# cis-Sinapic acid

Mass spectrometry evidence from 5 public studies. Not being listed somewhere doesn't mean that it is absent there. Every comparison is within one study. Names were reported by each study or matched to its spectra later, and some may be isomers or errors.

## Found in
- leaf (Arabidopsis thaliana)	2 studies
- seedling shoots (Arabidopsis thaliana)	1 study
- inflorescence (Arabidopsis thaliana)	1 study
- root (Arabidopsis thaliana)	1 study
- feces (Felis catus)	1 study
- whole plant (Oryza sativa)	1 study

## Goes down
- clindamycin with synbiotic (days 26-28) vs baseline [feces of healthy adult domestic shorthair cats]: 3.8× (n=8)